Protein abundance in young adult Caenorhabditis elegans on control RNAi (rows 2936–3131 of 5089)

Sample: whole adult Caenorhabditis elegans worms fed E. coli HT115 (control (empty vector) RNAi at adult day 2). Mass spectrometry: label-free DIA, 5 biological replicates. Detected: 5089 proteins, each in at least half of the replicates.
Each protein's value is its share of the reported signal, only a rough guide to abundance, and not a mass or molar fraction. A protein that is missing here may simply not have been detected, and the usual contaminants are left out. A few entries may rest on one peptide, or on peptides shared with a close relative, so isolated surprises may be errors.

Multidrug resistance protein pgp-3 (pgp-3): 27 ppm; Activin_recp domain-containing protein (CELE_Y106G6D.8): 27 ppm; 5'-deoxynucleotidase HDDC2 (CELE_F45F2.9): 27 ppm; RING-type domain-containing protein (C28G1.5): 27 ppm; DeHydrogenases, Short chain (dhs-2): 27 ppm; Uncharacterized protein (mrp-3): 27 ppm; tRNA endonuclease vms-1 (vms-1): 27 ppm; Conserved plasma membrane protein (C14B1.2): 27 ppm; Si:ch211-1a19.3 (CELE_T20F10.2): 27 ppm; SFT2 Domain containing protein 3 homolog (sftd-3): 27 ppm; Carbonic anhydrase (bca-2): 27 ppm; DNA primase small subunit (pri-1): 27 ppm.
Phosphoserine phosphatase (CELE_Y62E10A.13): 27 ppm; Probable oligoribonuclease (C08B6.8): 27 ppm; Nose resistant to fluoxetine protein 6 (nrf-6): 27 ppm; Yeast MMS related (mms-19): 27 ppm; C-type LECtin (clec-62): 27 ppm; Amino Acid Transporter (aat-9): 27 ppm; Innexin-14 (inx-14): 27 ppm; NLE domain-containing protein (CELE_W07E6.2): 27 ppm; LiPid Depleted (lpd-6): 27 ppm; TFG domain-containing protein (B0205.8): 27 ppm; Desumoylating isopeptidase 1 homolog (F36D4.5): 27 ppm; High mobility group protein 1.2 (hmg-1.2): 27 ppm.
Lipid scramblase CLPTM1L (CELE_T13H5.8): 27 ppm; Mitochondrial Ribosomal Protein, Large (mrpl-15): 27 ppm; Uridine kinase (CELE_F19B6.1): 27 ppm; TCTP domain-containing protein (CELE_F29C6.1): 27 ppm; RNA Polymerase II (B) subunit (rpb-7): 27 ppm; Kinetochore protein Nuf2 homolog (him-10): 27 ppm; Conserved Oligomeric Golgi (COG) Component (cogc-5): 27 ppm; RNA exonuclease 4 (CELE_Y17G7B.12): 27 ppm; UDP-glucuronosyltransferase (ugt-61): 27 ppm; Carboxylic ester hydrolase (C52A10.1): 27 ppm; tRNA (adenine(58)-N(1))-methyltransferase catalytic subunit TRMT61A (CELE_W02A11.1): 27 ppm; TLC domain-containing protein (CELE_Y48G8AL.13): 27 ppm.
KiDINs220 (Vertebrate scaffold protein) homolog (kdin-1): 27 ppm; Putative serine protease pcp-1 (pcp-1): 27 ppm; HAlF transporter (PGP related) (haf-2): 27 ppm; TYRosinase (tyr-4): 27 ppm; DeHydrogenases, Short chain (dhs-24): 27 ppm; DNA polymerase delta subunit 3 (CELE_R04F11.3): 27 ppm; FErroChelatase-Like (fecl-1): 27 ppm; Uncharacterized protein (C17G1.2): 27 ppm; RNA helicase (C46F11.4): 26 ppm; LIN-24 (Twenty-four) Like (lntl-1): 26 ppm; Probable ADP-dependent glucokinase (C50D2.7): 26 ppm; Uncharacterized protein F21D5.5 (F21D5.5): 26 ppm.
Multidrug resistance protein mrp-7 (mrp-7): 26 ppm; Cysteine and histidine-rich domain-containing protein 1 (chp-1): 26 ppm; Innexin-3 (inx-3): 26 ppm; Enoyl-CoA Hydratase (ech-8): 26 ppm; Protein-tyrosine-phosphatase (CELE_Y48G9A.9): 26 ppm; PKD_channel domain-containing protein (CELE_Y54G11A.1): 26 ppm; SPARC (ost-1): 26 ppm; ENTH domain-containing protein (rsd-3): 26 ppm; Putative dihydrofolate reductase (dhfr-1): 26 ppm; Target of rapamycin homolog (let-363): 26 ppm; HUN domain-containing protein (CELE_K03B4.2): 26 ppm; Purple acid phosphatase (CELE_Y105C5B.15): 26 ppm.
N-alpha-AcetylTransferase C complex subunit (natc-1): 26 ppm; RNA polymerase II subunit A C-terminal domain phosphatase (fcp-1): 26 ppm; TPR_REGION domain-containing protein (CELE_Y47A7.1): 26 ppm; MARVEL domain-containing protein (CELE_F17H10.2): 26 ppm; Putative acid phosphatase 5 (pho-5): 26 ppm; Ubiquitin carboxyl-terminal hydrolase (CELE_F07A11.4): 26 ppm; Phosphatidylserine decarboxylase proenzyme, mitochondrial (psd-1): 26 ppm; Secreted protein (CELE_T12D8.5): 26 ppm; Zinc finger protein 593 homolog (znf-593): 26 ppm; MEC-5 (mec-5): 26 ppm; Cytochrome c oxidase assembly factor 3 (CELE_F35D11.5): 26 ppm; Phosphate transporter (pitr-1): 26 ppm.
Tumorous Enhancer of Glp-1(Gf) (teg-1): 26 ppm; Protein phosphatase 2B regulatory subunit cnb-1 (cnb-1): 26 ppm; Serine/threonine-protein kinase RIO2 (riok-2): 26 ppm; Minor capsid protein (CELE_F53F4.13): 26 ppm; Transmembrane protein 256 homolog (CELE_Y106G6H.8): 26 ppm; Uncharacterized protein (CELE_F53F4.16): 26 ppm; Protein bicaudal D homolog (bicd-1): 26 ppm; Piwi domain-containing protein (C04F12.1): 26 ppm; Sex muscle abnormal protein 5 (sem-5): 26 ppm; Uncharacterized protein C48B4.10 (C48B4.10): 26 ppm; WD repeat-containing protein 55 (3E324): 26 ppm; Phosphoribosyltransferase domain-containing protein (C47B2.2): 26 ppm.
AdaPtin, Mu/medium chain (Clathrin associated complex) (apm-1): 26 ppm; Protein FAM91A1 (CELE_F33H2.2): 26 ppm; AMPHiphysin homolog (amph-1): 26 ppm; High Incidence of Males (Increased X chromosome loss) (him-3): 26 ppm; Uncharacterized protein B0495.5 (B0495.5): 26 ppm; Leucine-rich repeat-containing protein (C56A3.5): 26 ppm; Inosine triphosphate pyrophosphatase (hap-1): 26 ppm; NAD(P)H-hydrate epimerase (Y18D10A.3): 26 ppm; Cytidyltransferase-like domain-containing protein (CELE_Y65B4A.8): 26 ppm; SKp1 Related (Ubiquitin ligase complex component) (skr-18): 26 ppm; Low-density lipoprotein receptor-related protein (lrp-1): 26 ppm; Putative nudix hydrolase 7 (ndx-7): 26 ppm.
HotDog ACOT-type domain-containing protein (CELE_T22B7.7): 26 ppm; DDB1- and CUL4-associated factor 13 (CELE_ZK430.7): 26 ppm; GLOBIN domain-containing protein (CELE_F23D12.11): 26 ppm; OXA mitochondrial inner membrane insertase homolog (oxa-1): 26 ppm; Ligand-Gated ion Channel (lgc-32): 26 ppm; Ethylmalonyl-CoA decarboxylase (C32E8.9): 26 ppm; Protein isy-1 (isy-1): 26 ppm; non-specific serine/threonine protein kinase (C39H7.1): 26 ppm; Ammonium transporter (amt-4): 26 ppm; Serine/threonine-protein phosphatase 2A activator (CELE_Y71H2AM.20): 26 ppm; Probable splicing factor, arginine/serine-rich 7 (rsp-7): 26 ppm; TransThyretin-Related family domain (ttr-10): 26 ppm.
Vacuolar protein sorting-associated protein VTA1 homolog (CELE_T23G11.7): 25 ppm; Purkinje cell protein 4-like protein 1 (CELE_ZK1320.13): 25 ppm, found in 4 of 5; ATP synthase subunit s, mitochondrial (C05C8.1): 25 ppm; Skp1-related protein (skr-8): 25 ppm; Exosome complex component RRP4 homolog (exos-2): 25 ppm; Auxilin (dnj-25): 25 ppm; DUF7087 domain-containing protein (CELE_F17E9.5): 25 ppm, found in 4 of 5; NEDD8-activating enzyme E1 catalytic subunit (rfl-1): 25 ppm; Uncharacterized protein (CELE_F10E7.6): 25 ppm; alpha-1,2-Mannosidase (mans-1): 25 ppm; tRNA pseudouridine synthase (pus-1): 25 ppm; Yeast PRP (Splicing factor) related (prp-4): 25 ppm.
Esterase C25G4.2 (C25G4.2): 25 ppm; Alpha/beta hydrolase domain-containing protein aho-3 (aho-3): 25 ppm; Small Nuclear RNA (SnRNA) Associated protein (sna-2): 25 ppm; Stromal interaction molecule 1 (stim-1): 25 ppm; Lipoprotein (C01G6.3): 25 ppm; Germline survival defective-1 (gls-1): 25 ppm; CHK kinase-like domain-containing protein (CELE_H06H21.8): 25 ppm; Uncharacterized protein F44B9.2 (F44B9.2): 25 ppm; SWI/SNF-related matrix-associated actin-dependent regulator of chromatin subfamily A containing DEAD/H box 1 homolog (smrd-1): 25 ppm; Trafficking protein particle complex subunit 2-like protein (CELE_T10F2.5): 25 ppm; Protein NDRG3 (CELE_Y48G10A.3): 25 ppm; HoloCentric chromosome binding Protein (hcp-2): 25 ppm.
Apple domain-containing protein (CELE_H01G02.1): 25 ppm; Inositol 1,4,5-trisphosphate receptor itr-1 (itr-1): 25 ppm; DNaJ domain (Prokaryotic heat shock protein) (dnj-30): 25 ppm; CyPIN (Guanine aminohydrolase) homolog (cpin-1): 25 ppm; MARVEL domain-containing protein (C49A1.10): 25 ppm; Adducin-related protein 2 (add-2): 25 ppm, found in 3 of 5; Pre-mRNA-splicing factor SPF27 (CELE_T12A2.7): 25 ppm; Pol II C-terminal Interaction Domain Suppressor (cids-2): 25 ppm; Mitochondrial import inner membrane translocase subunit Tim29 (CELE_R04F11.5): 25 ppm; Small ribosomal subunit protein mS25 (mrps-25): 25 ppm; EMC Endoplasmic Membrane protein Complex (Yeast EMC) homolog (emc-3): 25 ppm; RAB family (rab-35): 25 ppm, found in 4 of 5.
D-aspartate oxidase 2 (ddo-2): 25 ppm; Him-Three Paralog (htp-1): 25 ppm; P-GlycoProtein related (pgp-9): 25 ppm; Prothymosin alpha (CELE_T24B8.3): 25 ppm, found in 4 of 5; Gamma-soluble NSF attachment protein (CELE_Y59A8B.8): 25 ppm; Protein simr-1 (simr-1): 25 ppm; WDHD1/CFT4 second beta-propeller domain-containing protein (CELE_F17C11.10): 25 ppm; Cytochrome OXidase assembly protein (CELE_Y55F3AR.1): 25 ppm; Methyltransf_11 domain-containing protein (CELE_K04A8.1): 25 ppm; Acyl-CoA synthetase 7 (acs-7): 25 ppm; Cuticle collagen 38 (col-38): 25 ppm, found in 4 of 5; RNA Binding Motif protein homolog (rbm-28): 25 ppm.
Probable [pyruvate dehydrogenase (acetyl-transferring)] kinase, mitochondrial (pdhk-2): 25 ppm; EXOSome (Multiexonuclease complex) component (exos-9): 25 ppm; E3 UFM1-protein ligase 1 homolog (ufl-1): 25 ppm; EGF-like domain-containing protein (CELE_R08E3.1): 25 ppm; TPR_REGION domain-containing protein (C34B2.5): 25 ppm; Diphthine synthase (B0491.7): 25 ppm; Nematode Specific Peptide family (C04G2.9): 25 ppm; P-GlycoProtein related (pgp-6): 25 ppm; BET1 homolog (nbet-1): 25 ppm; DAF-16/FOXO Controlled, germline Tumor affecting (dct-17): 25 ppm; Serine Rich Adhesion Protein-like (srap-1): 25 ppm; Probable peptidyl-tRNA hydrolase 2 (C24G6.8): 25 ppm.
Phosphoinositide phospholipase C (plc-4): 25 ppm; PLD phosphodiesterase domain-containing protein (CELE_E04F6.4): 25 ppm; WD repeat-containing protein wdr-5.1 (wdr-5.1): 25 ppm; Putative hydroxypyruvate isomerase (C05D11.5): 25 ppm; Structural maintenance of chromosomes protein 1 (him-1): 25 ppm; ToLlIp homolog (tli-1): 25 ppm; Heat Shock Protein (hsp-12.1): 25 ppm; C-type LECtin (clec-146): 24 ppm; C.Elegans Chromodomain protein (cec-2): 24 ppm; Intermediate filament protein ifp-1 (ifp-1): 24 ppm; NOmpA Homolog (Drosophila nompA: no mechanoreceptor potential A) (noah-2): 24 ppm; Dicer Related Helicase (drh-3): 24 ppm.
Uncharacterized protein (CELE_ZK1193.4): 24 ppm; ATP-dependent Clp protease proteolytic subunit 1, mitochondrial (clpp-1): 24 ppm; B30.2/SPRY domain-containing protein (CELE_F45D11.15): 24 ppm; Late embryogenesis abundant protein, LEA-14 (CELE_D1005.6): 24 ppm, found in 4 of 5; Bublin coiled-coil protein (bbln-1): 24 ppm; Bromodomain-containing protein bet-1 (bet-1): 24 ppm; Autophagy-related protein 5 (atg-5): 24 ppm; Carboxylic ester hydrolase (B0238.1): 24 ppm; N(6)-L-threonylcarbamoyladenine synthase (CELE_Y71H2AM.1): 24 ppm; Ankyrin repeat and KH domain-containing protein mask-1 (mask-1): 24 ppm; ATP-dependent RNA helicase (CELE_Y23H5B.6): 24 ppm; Probable S-adenosylmethionine synthase 5 (sams-5): 24 ppm.
ADP-Ribosylation Factor related (arf-6): 24 ppm; Increased recombination centers protein 6 (CELE_Y71F9AL.12): 24 ppm; HAlF transporter (PGP related) (haf-6): 24 ppm; DEAD boX helicase homolog (ddx-23): 24 ppm.